**Bzw1, eIF5-mimic protein 2, Rattus norvegicus**

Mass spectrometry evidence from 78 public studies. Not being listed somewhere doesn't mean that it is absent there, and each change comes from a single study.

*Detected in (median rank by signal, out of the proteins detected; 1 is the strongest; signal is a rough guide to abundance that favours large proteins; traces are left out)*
oligodendrocyte precursor cells  no. 190 of 3400 (1 study)
RCS cells  no. 250 of 3400 (1 study)
heart primordium  no. 380 of 7200 (1 study)
primitive heart tube  no. 400 of 7100 (1 study)
spermatids  no. 480 of 4200 (1 study)
spermatocytes  no. 570 of 4300 (1 study)
medial prefrontal cortex  no. 610 of 4500 (1 study)
neurointermediate lobe of pituitary  no. 1000 of 7400 (2 studies, 840 to 1300)
Sertoli cells  no. 850 of 4400 (1 study)
NR8383 cells  no. 1000 of 6000 (1 study)
lung  no. 980 of 5100 (3 studies, 980 to 1700)
lateral septum  no. 860 of 3800 (1 study)
R28 cells  no. 930 of 4200 (1 study)
kidney tubules  no. 1200 of 5900 (1 study)
thymus  no. 940 of 3800 (1 study)
INS-1 832/13 cells  no. 910 of 3200 (1 study)
cultured neuronal cells  no. 1300 of 6300 (1 study)
testis  no. 950 of 3000 (4 studies, 680 to 1500)
bone marrow mesenchymal stromal cells  no. 1500 of 7300 (1 study)
prostate  no. 1100 of 3900 (1 study)
astrocytes  no. 1100 of 3700 (1 study)
cortical neurons  no. 1100 of 3300 (2 studies, 980 to 1200)
INS-1E cells  no. 1500 of 6300 (2 studies, 1100 to 1900)
cardiomyocytes  no. 1200 of 4000 (3 studies, 700 to 1600)
glomerulus  no. 1500 of 6200 (1 study)
cardiomyocyte-neuron co-culture  no. 980 of 2500 (1 study)
ovary  no. 990 of 2400 (1 study)
spinal cord  no. 1600 of 5500 (4 studies, 980 to 4700)
kidney  no. 1300 of 4000 (6 studies, 1100 to 1600)
submandibular gland  no. 1500 of 4700 (1 study)
liver  no. 1300 of 3500 (9 studies, middle half 1100 to 1800)
PC12 cells  no. 1300 of 3600 (3 studies, 600 to 1500)
spleen  no. 1100 of 2600 (1 study)
nucleus accumbens  no. 1800 of 5900 (2 studies, 1500 to 2100)
skeletal muscle  no. 1200 of 2600 (2 studies, 870 to 1500)
cardiac fibroblasts  no. 1300 of 2800 (1 study)
hippocampus  no. 1700 of 4800 (7 studies, 1100 to 2700)
trigeminal ganglion  no. 1800 of 4800 (1 study)
right ventricle  no. 1900 of 5300 (1 study)
left atrium  no. 2000 of 5600 (1 study)
right atrium  no. 2000 of 5700 (1 study)
heart left ventricle  no. 1600 of 3400 (3 studies, 1100 to 2200)
primary hepatocytes  no. 1300 of 2200 (1 study)
left ventricle  no. 2100 of 5400 (1 study)
heart  no. 1900 of 4500 (6 studies, 1300 to 2400)
frontal cortex  no. 2300 of 5800 (2 studies, 2000 to 2600)
brain  no. 1700 of 3200 (7 studies, 560 to 2600)
neocortex  no. 1800 of 3300 (1 study)
heart ventricle  no. 1500 of 2100 (1 study)
cerebellar white matter  no. 2300 of 4900 (1 study)
atrial cardiomyocytes  no. 2400 of 4400 (1 study)
cerebellum molecular layer  no. 2600 of 5100 (1 study)
INS-1 cells  no. 2600 of 5000 (1 study)
medial amygdala  no. 3000 of 4500 (1 study)

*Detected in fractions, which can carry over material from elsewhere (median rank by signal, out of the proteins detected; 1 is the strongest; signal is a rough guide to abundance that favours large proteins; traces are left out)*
NCI-H358 cells in decellularized lung scaffold, extracellular matrix extract (Homo sapiens with Rattus norvegicus)  no. 160 of 3000 (1 study)
INS-1E cells, cytoplasm  no. 1000 of 6800 (1 study)
cultured neurons, membranes  no. 600 of 2300 (1 study)

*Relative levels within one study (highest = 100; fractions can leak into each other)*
testis 100, skeletal muscle 53, brain 50, lung 47, down to liver 32
fractions of INS-1E cells: cytoplasm 100, whole 35, membranes 11, nucleus 3

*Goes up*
neonatal rat ventricular myocytes in culture; Tbx18 transduction vs GFP transduction: 1.4× (n=5)

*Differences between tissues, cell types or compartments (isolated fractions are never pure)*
femoral bone tissue of rats; defect callus with scaffold vs contralateral bone, diabetic rats, 21 days: 1.6× lower (n=4)
Rattus norvegicus INS-1E cells; cytoplasm vs total lysate: 2.1× higher (n=3)
Rattus norvegicus INS-1E cells; membrane fraction vs total lysate: 3.8× lower (n=3)
Rattus norvegicus INS-1E cells; nucleus vs total lysate: 12× lower (n=3)
Rattus norvegicus; skeletal muscle vs liver, both fresh frozen: 2.9× lower (n=4)
Rattus norvegicus; testis vs liver, both fresh frozen: 2× higher (n=4)